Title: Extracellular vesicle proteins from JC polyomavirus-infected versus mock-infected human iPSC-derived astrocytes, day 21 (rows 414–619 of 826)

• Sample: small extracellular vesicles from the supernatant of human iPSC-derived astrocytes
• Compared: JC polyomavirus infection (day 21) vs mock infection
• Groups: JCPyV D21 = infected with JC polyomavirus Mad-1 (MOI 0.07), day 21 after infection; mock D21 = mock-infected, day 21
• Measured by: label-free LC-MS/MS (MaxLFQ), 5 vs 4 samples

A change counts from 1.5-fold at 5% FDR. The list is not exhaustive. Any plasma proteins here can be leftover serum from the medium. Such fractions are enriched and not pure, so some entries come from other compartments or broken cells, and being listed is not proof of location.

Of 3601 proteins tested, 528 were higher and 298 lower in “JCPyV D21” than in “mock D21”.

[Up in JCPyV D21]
• TUBA4A  2.6x
• SF3B5  2.6x
• PRPSAP1  2.6x
• DCK  2.6x
• CBX3  2.6x
• BUD31  2.6x
• CSTF2  2.6x
• RPS26/RPS26P11  2.6x
• NUP62  2.6x
• RPL6  2.6x
• RPL7  2.6x
• RPL4  2.6x
• HMGB1  2.5x
• USP10  2.5x
• MYH10  2.5x
• TUBGCP2  2.5x
• RPS9  2.5x
• CPD  2.5x
• PNMA2  2.4x
• TCEA1  2.4x
• STMN1  2.4x
• SDF2L1  2.4x
• ACLY  2.4x
• SHMT1  2.4x
• RPS2  2.4x
• P3H1  2.4x
• EMC8  2.4x
• PLOD3  2.4x
• RPL19  2.4x
• CTPS1  2.4x
• TUBG1/TUBG2  2.3x
• RPL30  2.3x
• CELF1  2.3x
• NUP88  2.3x
• IKBIP  2.3x
• NUDT1  2.3x
• GEMIN5  2.3x
• CS  2.3x
• PSAP  2.3x
• RPL13A  2.3x
• HNRNPDL  2.3x
• MANF  2.3x
• RPL15  2.3x
• RBBP4  2.3x
• RPL32  2.3x
• LRRC59  2.3x
• TECR  2.3x
• RPL36  2.3x
• RPL10A  2.3x
• PPAT  2.3x
• RPL12  2.2x
• MYCBP  2.2x
• ANP32A  2.2x
• RPL27  2.2x
• HADH  2.2x
• RPS23  2.2x
• LSM4  2.2x
• TRIM56  2.2x
• AKAP9  2.2x
• ATRX  2.2x
• RABL3  2.2x
• VAMP4  2.2x
• RPS14  2.2x
• HPRT1  2.2x
• FARSB  2.2x
• HNRNPK  2.2x
• DNASE2  2.2x
• PTPN1  2.2x
• RPL34  2.2x
• RPS16  2.2x
• GNS  2.1x
• NME4  2.1x
• GPR107  2.1x
• RPS3A  2.1x
• SF1  2.1x
• FBLN7  2.1x
• AFAP1  2.1x
• PTBP1  2.1x
• RPL21  2.1x
• ARFGEF1  2.1x
• SDF2  2.1x
• RPS11  2.1x
• TXNDC12  2.1x
• MSI1  2.1x
• RANGAP1  2.1x
• LMNA  2.1x
• TRIM3  2.1x
• HDGF  2.1x
• DTYMK  2x
• RPL8  2x
• MLF2  2x
• GLMN  2x
• ASPH  2x
• TEX2  2x
• RANBP9  2x
• UPF1  2x
• RPS4X  2x
• DNAAF10  2x
• RPS25  2x
• CDK5RAP3  2x
• NUP214  2x
• TMX1  2x
• RPL28  2x

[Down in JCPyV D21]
• CTNND2  1.8x
• ATOX1  1.8x
• GPC1  1.8x
• CDC42SE2  1.8x
• CDV3  1.8x
• CHMP3  1.8x
• HK1  1.8x
• GAP43  1.7x
• TAOK1  1.7x
• APPL2  1.7x
• CAPZA2  1.7x
• SH3BGRL3  1.7x
• PCDH7  1.7x
• SRGAP2  1.7x
• PTPRZ1  1.7x
• ANKIB1  1.7x
• GPC4  1.7x
• SCOC  1.7x
• PREP  1.7x
• BTN3A3  1.7x
• DOP1B  1.7x
• GNAI2  1.7x
• DDAH2  1.7x
• FABP7  1.7x
• ARHGAP12  1.7x
• DDR1  1.7x
• GNAQ  1.7x
• DIP2A  1.7x
• CHMP1B  1.7x
• NLGN2  1.7x
• YAP1  1.7x
• CHMP4A  1.7x
• TBC1D10A  1.7x
• MSN  1.7x
• PPFIA1  1.7x
• FZD7  1.7x
• F3  1.7x
• CDC42EP1  1.7x
• WASF2  1.7x
• C1orf21  1.7x
• CHMP2A  1.7x
• PICALM  1.7x
• CHMP6  1.7x
• VPS28  1.7x
• CLIC4  1.7x
• UBTD1  1.7x
• PEF1  1.7x
• LASP1  1.7x
• SH3PXD2B  1.7x
• LRATD2  1.7x
• VAT1  1.7x
• DCLK2  1.7x
• FAT3  1.7x
• PPP2R2A  1.7x
• NCKAP1  1.7x
• PLXNB2  1.7x
• FER  1.7x
• CYFIP2  1.7x
• S100A16  1.7x
• DNASE1L1  1.7x
• GSTP1  1.7x
• WASHC2C  1.7x
• GRB2  1.7x
• TNKS1BP1  1.7x
• YKT6  1.7x
• DMD  1.7x
• BAX  1.7x
• ILDR2  1.7x
• IGDCC4  1.7x
• ENOPH1  1.7x
• LLGL1  1.6x
• ARVCF  1.6x
• SLC30A1  1.6x
• ERBB2  1.6x
• EFNB1  1.6x
• PTPRA  1.6x
• PHACTR4  1.6x
• YWHAE  1.6x
• ERBIN  1.6x
• PLIN3  1.6x
• AIDA  1.6x
• DDAH1  1.6x
• PDCD6  1.6x
• NCALD  1.6x
• AHNAK2  1.6x
• PACSIN2  1.6x
• TBC1D24  1.6x
• CCDC43  1.6x
• BCR  1.6x
• EVI5  1.6x
• STXBP1  1.6x
• CYFIP1  1.6x
• VDAC2  1.6x
• FZD3  1.6x
• MTM1  1.6x
• IST1  1.6x
• SCRIB  1.6x
• PHPT1  1.6x
• PEAK1  1.6x
• ABI1  1.6x
• STK10  1.6x
• SMAD1  1.6x
• CHMP4B  1.6x